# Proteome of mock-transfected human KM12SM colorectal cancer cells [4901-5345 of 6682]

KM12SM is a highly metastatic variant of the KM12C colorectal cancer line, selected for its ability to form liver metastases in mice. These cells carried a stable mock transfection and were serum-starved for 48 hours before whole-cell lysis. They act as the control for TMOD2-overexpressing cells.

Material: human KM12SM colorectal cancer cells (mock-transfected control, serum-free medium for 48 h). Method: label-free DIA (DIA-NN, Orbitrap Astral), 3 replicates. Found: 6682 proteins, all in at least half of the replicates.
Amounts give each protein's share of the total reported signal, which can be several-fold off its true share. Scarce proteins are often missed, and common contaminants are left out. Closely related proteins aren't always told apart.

| symbol | amount (ppm) | detected in |
| --- | --- | --- |
| PI4K2A | 13 | 3/3 |
| BBS2 | 13 | 3/3 |
| DST | 13 | 3/3 |
| WDR91 | 13 | 3/3 |
| LRRC42 | 13 | 3/3 |
| LIG4 | 13 | 3/3 |
| ECM1 | 13 | 3/3 |
| ADPGK | 13 | 3/3 |
| MAP3K2 | 13 | 3/3 |
| ANAPC4 | 13 | 3/3 |
| MSANTD2 | 13 | 3/3 |
| TMEM168 | 13 | 3/3 |
| FHIP1B | 13 | 3/3 |
| LAMC1 | 13 | 3/3 |
| NARF | 13 | 3/3 |
| APOBEC3B | 13 | 3/3 |
| CYB5A | 13 | 3/3 |
| SDC4 | 13 | 3/3 |
| POU2F1 | 13 | 3/3 |
| MAP4K5 | 13 | 3/3 |
| TDP1 | 13 | 3/3 |
| AFTPH | 13 | 3/3 |
| B3GAT3 | 13 | 3/3 |
| PPP1R12C | 13 | 3/3 |
| KPNA3 | 13 | 3/3 |
| TSEN34 | 13 | 3/3 |
| DDC | 13 | 3/3 |
| IL1RAP | 13 | 2/3 |
| SLC9A7 | 13 | 2/3 |
| TBCK | 13 | 2/3 |
| BRCA1 | 13 | 3/3 |
| TPP1 | 13 | 3/3 |
| KMT2A | 13 | 3/3 |
| PIK3CB | 13 | 3/3 |
| FAM3A | 13 | 3/3 |
| TBC1D13 | 13 | 3/3 |
| SPC25 | 13 | 3/3 |
| VPS37B | 13 | 3/3 |
| FASTKD1 | 13 | 3/3 |
| ARFGEF2 | 13 | 3/3 |
| CDC45 | 13 | 3/3 |
| ENO3 | 13 | 3/3 |
| ATR | 13 | 3/3 |
| CCDC91 | 13 | 3/3 |
| STS | 13 | 3/3 |
| PLCB4 | 13 | 3/3 |
| INTS12 | 13 | 3/3 |
| DCBLD2 | 13 | 3/3 |
| TIA1 | 13 | 3/3 |
| TAF4 | 13 | 3/3 |
| SH3BGRL2 | 13 | 3/3 |
| SCFD2 | 13 | 3/3 |
| NCOA2 | 13 | 3/3 |
| FBXL15 | 13 | 3/3 |
| OTULIN | 13 | 3/3 |
| TFAP4 | 13 | 3/3 |
| MID1 | 13 | 3/3 |
| H1-2 | 13 | 3/3 |
| FLCN | 13 | 3/3 |
| STX16 | 13 | 3/3 |
| SULT1A1 | 13 | 3/3 |
| TPBG | 13 | 3/3 |
| STK3 | 13 | 3/3 |
| WWOX | 13 | 3/3 |
| SCYL3 | 13 | 3/3 |
| OTUD7B | 13 | 3/3 |
| DGAT1 | 13 | 3/3 |
| GNPTG | 13 | 3/3 |
| MYH7B | 13 | 3/3 |
| PDZD11 | 13 | 3/3 |
| GINS4 | 13 | 3/3 |
| CEACAM5 | 13 | 3/3 |
| ANKRD52 | 13 | 3/3 |
| PPIP5K1 | 13 | 3/3 |
| ARHGAP11A | 13 | 3/3 |
| VPS8 | 13 | 3/3 |
| TARBP1 | 13 | 3/3 |
| RABL2A | 13 | 3/3 |
| XXYLT1 | 12 | 3/3 |
| TMX4 | 12 | 3/3 |
| HNF1A | 12 | 3/3 |
| ZDHHC17 | 12 | 3/3 |
| SKA1 | 12 | 3/3 |
| ADAM17 | 12 | 3/3 |
| HPF1 | 12 | 3/3 |
| FRY | 12 | 2/3 |
| CFAP36 | 12 | 3/3 |
| CACHD1 | 12 | 3/3 |
| TRIM47 | 12 | 3/3 |
| EPC1 | 12 | 3/3 |
| THAP12 | 12 | 3/3 |
| PUDP | 12 | 3/3 |
| TRMT13 | 12 | 3/3 |
| LRCH3 | 12 | 3/3 |
| AKAP10 | 12 | 3/3 |
| TRIM41 | 12 | 3/3 |
| SUMF2 | 12 | 3/3 |
| AIG1 | 12 | 3/3 |
| NRP2 | 12 | 3/3 |
| PPP6R2 | 12 | 3/3 |
| PPL | 12 | 3/3 |
| PPP3R1 | 12 | 3/3 |
| YBEY | 12 | 3/3 |
| POLE2 | 12 | 3/3 |
| NFIX | 12 | 3/3 |
| BPHL | 12 | 3/3 |
| ELL | 12 | 3/3 |
| C9orf72 | 12 | 3/3 |
| METTL5 | 12 | 3/3 |
| UEVLD | 12 | 3/3 |
| PEX1 | 12 | 3/3 |
| EDRF1 | 12 | 3/3 |
| BORCS6 | 12 | 3/3 |
| PRR14L | 12 | 3/3 |
| PM20D2 | 12 | 3/3 |
| GPN3 | 12 | 3/3 |
| UBE2J1 | 12 | 3/3 |
| SETX | 12 | 3/3 |
| TBC1D2B | 12 | 3/3 |
| TC2N | 12 | 3/3 |
| NDFIP1 | 12 | 3/3 |
| DDAH2 | 12 | 3/3 |
| CPSF4 | 12 | 3/3 |
| CCDC88C | 12 | 3/3 |
| TNIP1 | 12 | 3/3 |
| MTHFR | 12 | 3/3 |
| ANK1 | 12 | 3/3 |
| ARMC8 | 12 | 3/3 |
| MRPS18A | 12 | 3/3 |
| TRMU | 12 | 3/3 |
| COX18 | 12 | 3/3 |
| BLOC1S3 | 12 | 2/3 |
| SGTB | 12 | 3/3 |
| ONECUT3/ONECUT2 | 12 | 3/3 |
| MRPL27 | 12 | 3/3 |
| TTC39B | 12 | 3/3 |
| ATP1A3 | 12 | 3/3 |
| TDRKH | 12 | 3/3 |
| ATP2C1 | 12 | 3/3 |
| SPTBN2 | 12 | 3/3 |
| GDAP2 | 12 | 3/3 |
| DEPTOR | 12 | 3/3 |
| EHMT1 | 12 | 3/3 |
| DCAF7 | 12 | 3/3 |
| ELP5 | 12 | 3/3 |
| SREBF1 | 12 | 3/3 |
| RNF220 | 12 | 3/3 |
| PLEKHM2 | 12 | 3/3 |
| RPGRIP1L | 12 | 2/3 |
| NISCH | 12 | 3/3 |
| SEL1L3 | 12 | 3/3 |
| TMEM68 | 12 | 3/3 |
| AP1S2 | 12 | 3/3 |
| HEATR5B | 12 | 3/3 |
| COBL | 12 | 3/3 |
| LENG1 | 12 | 3/3 |
| FBXL20 | 12 | 3/3 |
| KDF1 | 12 | 3/3 |
| FAM83G | 12 | 3/3 |
| AP3M2 | 12 | 3/3 |
| FGD4 | 12 | 3/3 |
| SQSTM1 | 12 | 3/3 |
| PPT2 | 12 | 3/3 |
| EXTL2 | 12 | 3/3 |
| WDR76 | 12 | 3/3 |
| ZYX | 12 | 3/3 |
| BLTP3B | 12 | 3/3 |
| NSMCE4A | 12 | 3/3 |
| AAK1 | 12 | 3/3 |
| MIGA2 | 12 | 3/3 |
| INSR | 12 | 3/3 |
| MRPL23 | 12 | 3/3 |
| MAP7D1 | 12 | 3/3 |
| SLC11A2 | 12 | 2/3 |
| HUS1 | 12 | 3/3 |
| RBBP8 | 12 | 2/3 |
| GGCX | 12 | 3/3 |
| CADPS2 | 12 | 2/3 |
| RHOG | 12 | 3/3 |
| CSTF2T | 12 | 3/3 |
| SYNRG | 12 | 3/3 |
| RBL1 | 12 | 3/3 |
| CYTH1 | 12 | 2/3 |
| ACBD6 | 12 | 3/3 |
| ZFYVE26 | 12 | 3/3 |
| RHOB | 12 | 3/3 |
| ATP11B | 12 | 3/3 |
| WNK2 | 12 | 3/3 |
| P4HA2 | 12 | 3/3 |
| DICER1 | 12 | 3/3 |
| ADAT1 | 12 | 3/3 |
| TFDP1 | 12 | 3/3 |
| SLC4A4 | 12 | 3/3 |
| NSD2 | 12 | 3/3 |
| B3GNT2 | 12 | 3/3 |
| DVL3 | 12 | 3/3 |
| DNAJA4 | 11 | 3/3 |
| ISG20L2 | 11 | 3/3 |
| RPUSD4 | 11 | 2/3 |
| CRBN | 11 | 3/3 |
| EXD2 | 11 | 3/3 |
| ZNF462 | 11 | 3/3 |
| SCAF8 | 11 | 3/3 |
| LRP8 | 11 | 3/3 |
| MSH3 | 11 | 3/3 |
| ATM | 11 | 3/3 |
| RAB19 | 11 | 3/3 |
| METTL15 | 11 | 3/3 |
| ZGPAT | 11 | 3/3 |
| GTPBP2 | 11 | 3/3 |
| HEATR5A | 11 | 3/3 |
| FBXO21 | 11 | 3/3 |
| TGS1 | 11 | 3/3 |
| FGF2 | 11 | 3/3 |
| SOD3 | 11 | 3/3 |
| KAT2A | 11 | 3/3 |
| RNASEH2B | 11 | 3/3 |
| MED19 | 11 | 3/3 |
| FABP6 | 11 | 3/3 |
| NME7 | 11 | 3/3 |
| DTNB | 11 | 3/3 |
| CRYBG3 | 11 | 3/3 |
| FECH | 11 | 3/3 |
| GLRX2 | 11 | 3/3 |
| SPECC1L | 11 | 3/3 |
| WDR62 | 11 | 3/3 |
| ATF7IP | 11 | 3/3 |
| ERICH1 | 11 | 3/3 |
| ZKSCAN1 | 11 | 3/3 |
| CNBP | 11 | 3/3 |
| TUBE1 | 11 | 3/3 |
| PC | 11 | 3/3 |
| PHLDB2 | 11 | 2/3 |
| KBTBD4 | 11 | 3/3 |
| USP4 | 11 | 3/3 |
| PRCC | 11 | 3/3 |
| LONP2 | 11 | 3/3 |
| TNFRSF10A | 11 | 3/3 |
| P2RX4 | 11 | 3/3 |
| BNIP2 | 11 | 3/3 |
| LNX2 | 11 | 2/3 |
| JPH1 | 11 | 3/3 |
| PPIL3 | 11 | 3/3 |
| TLK2 | 11 | 3/3 |
| AKTIP | 11 | 3/3 |
| WDR45 | 11 | 3/3 |
| PGAP4 | 11 | 3/3 |
| TRNAU1AP | 11 | 3/3 |
| SOX13 | 11 | 3/3 |
| TJAP1 | 11 | 3/3 |
| B3GNT7 | 11 | 3/3 |
| TSPAN15 | 11 | 3/3 |
| SMG7 | 11 | 3/3 |
| PPM1L | 11 | 3/3 |
| ADAM15 | 11 | 3/3 |
| CARD19 | 11 | 3/3 |
| RUNDC1 | 11 | 3/3 |
| RSBN1L | 11 | 3/3 |
| CEP85 | 11 | 3/3 |
| PAN2 | 11 | 3/3 |
| CBR3 | 11 | 3/3 |
| PHLDB3 | 11 | 3/3 |
| SLC30A6 | 11 | 3/3 |
| MLST8 | 11 | 3/3 |
| PCDH1 | 11 | 3/3 |
| CLDN7 | 11 | 3/3 |
| ERO1B | 11 | 3/3 |
| FBXL8 | 11 | 3/3 |
| NF2 | 11 | 3/3 |
| MTMR14 | 11 | 3/3 |
| EIF2AK1 | 11 | 3/3 |
| CENPC | 11 | 3/3 |
| NSMAF | 11 | 3/3 |
| APOL2 | 11 | 3/3 |
| MUC5AC | 11 | 3/3 |
| PNPLA4 | 11 | 3/3 |
| NCAPH2 | 11 | 3/3 |
| WBP4 | 11 | 3/3 |
| AP4M1 | 11 | 2/3 |
| GPATCH11 | 11 | 3/3 |
| MIS12 | 11 | 3/3 |
| SLC20A2 | 11 | 3/3 |
| RMND5A | 11 | 3/3 |
| R3HDM4 | 11 | 3/3 |
| COX17 | 11 | 3/3 |
| TRIM65 | 11 | 3/3 |
| ZNF724 | 11 | 3/3 |
| ZCCHC17 | 11 | 3/3 |
| SGF29 | 11 | 3/3 |
| TRIM3 | 11 | 3/3 |
| CETN2 | 11 | 3/3 |
| DROSHA | 11 | 3/3 |
| INPP5F | 11 | 3/3 |
| PACS2 | 11 | 3/3 |
| ATG2A | 11 | 3/3 |
| ZNF330 | 11 | 3/3 |
| TSEN2 | 11 | 3/3 |
| VANGL1 | 11 | 3/3 |
| NFXL1 | 11 | 3/3 |
| CCDC85C | 11 | 3/3 |
| ZHX1 | 11 | 3/3 |
| DNAJB2 | 11 | 3/3 |
| FAM111A | 11 | 3/3 |
| PIEZO1 | 11 | 3/3 |
| RECQL5 | 11 | 3/3 |
| TUBB3 | 11 | 3/3 |
| FOSL2 | 11 | 3/3 |
| ZNF217 | 11 | 3/3 |
| GPN1 | 11 | 3/3 |
| SLC39A14 | 11 | 3/3 |
| ALG11 | 11 | 3/3 |
| C2orf69 | 11 | 3/3 |
| PPP4R1 | 11 | 3/3 |
| NAT14 | 11 | 3/3 |
| PIH1D1 | 11 | 3/3 |
| PPTC7 | 11 | 3/3 |
| AJUBA | 11 | 3/3 |
| KANK1 | 11 | 3/3 |
| RB1CC1 | 11 | 3/3 |
| GLCE | 11 | 3/3 |
| AP4S1 | 11 | 3/3 |
| L3MBTL2 | 11 | 3/3 |
| HIRA | 11 | 3/3 |
| GCFC2 | 11 | 3/3 |
| LPIN1 | 11 | 3/3 |
| AAMDC | 11 | 3/3 |
| PIGO | 11 | 3/3 |
| TUT1 | 11 | 3/3 |
| ZCCHC4 | 11 | 3/3 |
| MRPL30 | 11 | 3/3 |
| VARS2 | 11 | 3/3 |
| CHKA | 11 | 3/3 |
| WDR46 | 11 | 3/3 |
| ACD | 11 | 3/3 |
| SELENOS | 11 | 3/3 |
| PLEKHA2 | 11 | 3/3 |
| FHIP2B | 11 | 3/3 |
| ACTR8 | 11 | 3/3 |
| STAM | 11 | 3/3 |
| FARP2 | 11 | 3/3 |
| IFRD1 | 11 | 3/3 |
| SMARCA1 | 11 | 3/3 |
| TSR3 | 11 | 3/3 |
| PHACTR4 | 10 | 3/3 |
| POLR3K | 10 | 3/3 |
| FAM120C | 10 | 3/3 |
| AHNAK2 | 10 | 3/3 |
| MTMR2 | 10 | 3/3 |
| CEP43 | 10 | 3/3 |
| SEMA4G | 10 | 3/3 |
| NCOA7 | 10 | 3/3 |
| RRN3 | 10 | 3/3 |
| ZFP36L1 | 10 | 3/3 |
| ZNF143 | 10 | 3/3 |
| PKMYT1 | 10 | 3/3 |
| NEURL4 | 10 | 3/3 |
| PITPNC1 | 10 | 3/3 |
| TMT1B | 10 | 3/3 |
| BRD7 | 10 | 3/3 |
| GOLM2 | 10 | 3/3 |
| MGRN1 | 10 | 3/3 |
| DNAJC15 | 10 | 3/3 |
| TMLHE | 10 | 3/3 |
| PEX6 | 10 | 3/3 |
| HSPA2 | 10 | 3/3 |
| CHAC2 | 10 | 3/3 |
| COMMD3 | 10 | 3/3 |
| RPS6KA4 | 10 | 3/3 |
| TNK1 | 10 | 3/3 |
| PAXIP1 | 10 | 3/3 |
| SMCR8 | 10 | 3/3 |
| NPNT | 10 | 3/3 |
| AMDHD2 | 10 | 3/3 |
| RBPMS | 10 | 3/3 |
| RHBDF2 | 10 | 3/3 |
| DOCK4 | 10 | 3/3 |
| OSGEPL1 | 10 | 3/3 |
| SGMS1 | 10 | 3/3 |
| RTKN | 10 | 3/3 |
| TRMT112 | 10 | 3/3 |
| HELZ2 | 10 | 3/3 |
| ARK2N | 10 | 3/3 |
| LRRC20 | 10 | 3/3 |
| MEF2D | 10 | 3/3 |
| CAMLG | 10 | 3/3 |
| UNC93B1 | 10 | 3/3 |
| STXBP5 | 10 | 3/3 |
| PTK2B | 10 | 3/3 |
| WDTC1 | 10 | 3/3 |
| GTF2H3 | 10 | 3/3 |
| CDKAL1 | 10 | 3/3 |
| GPCPD1 | 10 | 3/3 |
| PDE5A | 10 | 3/3 |
| DYRK1A | 10 | 3/3 |
| PCF11 | 10 | 3/3 |
| OBI1 | 10 | 3/3 |
| EPPK1 | 10 | 3/3 |
| STX10 | 10 | 3/3 |
| ERCC4 | 10 | 3/3 |
| PDZD8 | 10 | 3/3 |
| ANKRD13A | 10 | 3/3 |
| FYN | 10 | 3/3 |
| DGLUCY | 10 | 3/3 |
| DERA | 10 | 3/3 |
| RAB17 | 10 | 3/3 |
| DPP8 | 10 | 3/3 |
| TOP3A | 10 | 3/3 |
| SLC25A46 | 10 | 3/3 |
| SIN3B | 10 | 3/3 |
| LGALS7 | 10 | 2/3 |
| PECR | 10 | 3/3 |
| GSTT2/GSTT2B | 10 | 3/3 |
| GLS2 | 9.9 | 3/3 |
| CABIN1 | 9.9 | 3/3 |
| HSPA13 | 9.9 | 3/3 |
| RASAL2 | 9.9 | 3/3 |
| UQCR10 | 9.9 | 3/3 |
| IFT46 | 9.9 | 3/3 |
| SYNJ1 | 9.9 | 3/3 |
| TRUB2 | 9.9 | 3/3 |
| DIS3L | 9.9 | 3/3 |
| HDAC7 | 9.9 | 3/3 |
| EIF4ENIF1 | 9.9 | 3/3 |
| MMAA | 9.9 | 3/3 |
| HYPK | 9.9 | 3/3 |
| C7orf25 | 9.9 | 3/3 |
| RINT1 | 9.9 | 3/3 |
| RAB11FIP5 | 9.9 | 3/3 |
| SLC67A1 | 9.9 | 3/3 |
| ANKRD39 | 9.9 | 2/3 |
| CASP4 | 9.8 | 3/3 |
| KLF3 | 9.8 | 3/3 |
| KALRN | 9.8 | 3/3 |
| CDK18 | 9.8 | 3/3 |
| MRM2 | 9.8 | 3/3 |
| MEST | 9.8 | 3/3 |
| IFT88 | 9.8 | 3/3 |
| KDM3A | 9.8 | 3/3 |
| DMXL2 | 9.8 | 3/3 |
| ZC3H12A | 9.8 | 3/3 |
| AGPAT3 | 9.8 | 3/3 |
| C1orf226 | 9.8 | 3/3 |
| FOXJ2 | 9.8 | 3/3 |
| MAN2A2 | 9.8 | 3/3 |
| EFNB2 | 9.7 | 3/3 |